**Prostaglandin F synthase 1 (P05980), Bos taurus**

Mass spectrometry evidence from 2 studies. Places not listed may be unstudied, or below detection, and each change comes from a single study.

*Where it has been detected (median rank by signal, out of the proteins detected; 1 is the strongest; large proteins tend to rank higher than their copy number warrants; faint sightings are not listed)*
- liver [#210 of 720 (1 study)]

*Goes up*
- heat inactivation after EV depletion vs no heat inactivation — small extracellular vesicles isolated by ultracentrifugation from foetal bovine serum — 3.6-fold (n=3)
- heat inactivation after EV depletion vs heat inactivation before EV depletion — small extracellular vesicles isolated by ultracentrifugation from foetal bovine serum — 1.9-fold (n=3)